**rpsB – Small ribosomal subunit protein uS2 in Escherichia coli [P0A7V0]**

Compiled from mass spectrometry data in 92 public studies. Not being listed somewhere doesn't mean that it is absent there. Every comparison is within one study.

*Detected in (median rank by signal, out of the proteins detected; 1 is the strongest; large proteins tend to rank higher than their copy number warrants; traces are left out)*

  cultured cells (Escherichia coli with Escherichia virus T7)  #18 of 2700 (1 study)
  adhered cells  #22 of 1000 (1 study)
  cultured cells (Escherichia coli with Eggerthella lenta)  #34 of 1300 (1 study)
  biofilm  #47 of 2100 (2 studies, 45 to 49)
  cultured cells (Escherichia coli with Escherichia phage hildybeyeler)  #52 of 2400 (1 study)
  cultured cells  #53 of 1600 (72 studies, middle half 37 to 82)
  cultured cells (Escherichia coli with Piromyces finnis)  #94 of 1600 (1 study)
  SNU-C5 cells (Homo sapiens with Escherichia coli)  #2600 of 9100 (1 study)

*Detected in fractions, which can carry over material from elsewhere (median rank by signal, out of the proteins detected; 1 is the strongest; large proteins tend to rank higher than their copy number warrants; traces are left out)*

  cultured cells, 30S ribosomal particles  #4 of 1000 (1 study)
  cultured cells, membrane vesicles, gradient fraction 6  #8 of 2000 (1 study)
  cultured cells, membrane vesicles, gradient fraction 5  #9 of 2000 (1 study)
  cultured cells, membrane vesicles, gradient fraction 4  #11 of 2000 (1 study)
  cultured cells, membrane vesicles, gradient fraction 7  #13 of 2000 (1 study)
  cultured cells, membrane vesicles, gradient fraction 11  #14 of 1900 (1 study)
  cultured cells, membrane vesicles, gradient fraction 10  #15 of 1100 (1 study)
  cultured cells, membrane vesicles, gradient fraction 8  #20 of 2000 (1 study)
  cultured cells, membrane vesicles, gradient fraction 3  #20 of 1600 (1 study)
  cultured cells, membrane vesicles  #20 of 1500 (1 study)
  cultured cells, 40S particles  #17 of 1000 (1 study)
  cultured cells, membranes  #24 of 1600 (2 studies, 13 to 36)
  cultured cells, 20S particles  #29 of 1100 (1 study)
  cultured cells, soluble high molecular weight fraction  #38 of 1800 (1 study)
  cultured cells, insoluble fraction  #36 of 1500 (4 studies, 12 to 110)
  cultured cells, 50S ribosomal particles  #28 of 860 (1 study)
  cultured cells, Tris/SDS-soluble fraction  #25 of 650 (1 study)
  cultured cells, soluble fraction  #46 of 2100 (1 study)
  cultured cells, ribosomes  #28 of 460 (2 studies, 18 to 39)
  colony biofilm, outer membrane and extracellular matrix  #36 of 610 (1 study)
  cultured cells, protein aggregates  #81 of 2400 (1 study)
  cultured cells, inclusion bodies  #73 of 1100 (1 study)
  cultured cells, OOPS interphase  #70 of 1100 (1 study)
  cultured cells, outer membrane vesicles  #34 of 210 (1 study)
  cultured cells, Tris/Triton X-100-soluble fraction  #68 of 820 (1 study)
  cultured cells, extracellular vesicles  #64 of 660 (2 studies, 27 to 100)
  cultured cells, 50S ribosomal subunits  #65 of 560 (1 study)
  cultured cells, Tris-soluble fraction  #100 of 830 (1 study)
  culture medium (Escherichia phage lambda with Escherichia coli)  #240 of 1500 (1 study)

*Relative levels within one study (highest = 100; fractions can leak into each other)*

  fractions of cultured cells: Tris/SDS-soluble fraction 100, Tris/Triton X-100-soluble fraction 61, Tris-soluble fraction 25

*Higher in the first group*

  Escherichia coli W3110 Δrha cells carrying a rhamnose-inducible expression vector, grown in LB | periplasmic hGH production (DsbA signal peptide) vs empty vector | 2× (n=3)
  Escherichia coli W3110 Δrha cells carrying a rhamnose-inducible expression vector, grown in LB | periplasmic hGH production (Hbp signal peptide) vs empty vector | 4.4× (n=3)
  Escherichia coli W3110 Δrha cells carrying a rhamnose-inducible expression vector, grown in LB | periplasmic hGH production (OmpA signal peptide) vs empty vector | 2.7× (n=3)
  Escherichia coli W3110 Δrha cells carrying a rhamnose-inducible expression vector, grown in LB | periplasmic hGH production (PhoA signal peptide) vs empty vector | 2.8× (n=3)
  Escherichia coli ATCC 25922 cells grown in LB to early stationary phase | corramycin (0.125x MIC) vs DMSO | 1.5× (n=4)
  human SNU-C5 colorectal cancer cells | EPEC-0 infection (2 h) vs uninfected | 8.2× (n=2)
  human SNU-C5 colorectal cancer cells | EPEC-1 infection (2 h) vs uninfected | 42× (n=2)
  human SNU-C5 colorectal cancer cells | EPEC-2 infection (2 h) vs uninfected | 33× (n=2)
  human SNU-C5 colorectal cancer cells | EPEC-1 TirAA infection (2 h) vs uninfected | 50× (n=2)

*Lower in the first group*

  20S particles from sucrose gradients of Escherichia coli K-12 cells vs 30S ribosomal particles from sucrose gradients of Escherichia coli K-12 cells | 20S particles vs 30S particles, both in rneΔMTS strain | 24× (n=3)
  engineered formatotrophic Escherichia coli K4 strains | evolved K4Me2 vs K4e parental strain | 1.5× (n=3)
  soluble fraction of E. coli delta metC cells grown in minimal medium to stationary phase | Resc4 expression vs natural metC expression | 1.6× (n=3)

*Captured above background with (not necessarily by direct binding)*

  anti-FLAG pull-downs from Escherichia coli K12 lysate with TEV elution | RpoB-SPA pull-down vs untagged K12 mock pull-down | 2.9× (n=3, technical repeats)
  soluble lysate of Escherichia coli on Ni-NTA columns | Resc4 pull-down vs column without bait | 3.4× (n=2)

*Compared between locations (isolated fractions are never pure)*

  Escherichia coli K-12 MG1655 cells grown in LB to early stationary phase | Tris/Triton X-100-soluble fraction vs Tris-soluble fraction | 3.6× higher (n=3)
  Escherichia coli K-12 MG1655 cells grown in LB to early stationary phase | Tris/SDS-soluble fraction vs Tris-soluble fraction | 3.9× higher (n=3)
  Escherichia coli cultured cells | outer membrane vesicles vs parent whole bacteria | 11× higher (n=3)